CIP7 (COP1-interacting protein 7) in Arabidopsis thaliana

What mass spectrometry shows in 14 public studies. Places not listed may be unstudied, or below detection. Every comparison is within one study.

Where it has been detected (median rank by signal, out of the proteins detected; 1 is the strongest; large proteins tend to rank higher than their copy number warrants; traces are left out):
seedling; rank 2000 of 5000 (7 studies, 110 to 3100)

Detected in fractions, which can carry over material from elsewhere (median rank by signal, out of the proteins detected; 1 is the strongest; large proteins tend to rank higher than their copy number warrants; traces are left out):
leaf, membranes; rank 110 of 1500 (1 study)
leaf, cell wall; rank 470 of 2300 (1 study)

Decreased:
seedlings of Arabidopsis thaliana Col-0 | 150 mM NaCl for 2 days vs untreated, in Col-0 | quantified only in Col-0 control (n=3)

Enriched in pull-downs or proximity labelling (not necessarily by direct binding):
anti-GFP pull-downs from leaves of adult Arabidopsis thaliana plants inoculated with Pseudomonas syringae pv. tomato DC3000 hrcC- | YFP-RH3 pull-down vs untransformed control, Pst DC3000 hrcC- inoculated | 3.3-fold (n=3)
streptavidin pull-downs from 10-day-old Arabidopsis thaliana seedlings | ACINUS-TurboID vs TurboID-YFP control | quantified only in ACINUS-TurboID (n=3)
streptavidin pull-downs from 10-day-old Arabidopsis thaliana seedlings | ACINUSΔRSB-TurboID vs TurboID-YFP control | quantified only in ACINUS ΔRSB-TurboID (n=3)
streptavidin pull-downs from 10-day-old Arabidopsis thaliana seedlings | PININ-TurboID vs TurboID-YFP control | 4.6-fold (n=3)
streptavidin pull-downs from 10-day-old Arabidopsis thaliana seedlings | SR45-TurboID vs TurboID-YFP control | 2.6-fold (n=3)
streptavidin pull-downs from biotin-treated rhm1-1 mutant seedlings expressing TurboID-YFP-LTI6b vs streptavidin pull-downs from biotin-treated rhm1-1 mutant seedlings without TurboID construct | TurboID-YFP-LTI6b pull-down vs untagged rhm1-1 background | 7.3-fold (n=3)
streptavidin pull-downs from biotin-treated Arabidopsis thaliana seedlings expressing TurboID fusions | RSB-TurboID pull-down vs YFP-TurboID control | 3.9-fold (n=3)

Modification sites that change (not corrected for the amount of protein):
K953 ubiquitination (K-ε-GG) (O80386): 10-day-old Arabidopsis thaliana seedlings | dexamethasone (10 µM, 6 h, VND7 induction) vs mock, in VND7-VP16-GR line | 2.3-fold higher (n=4)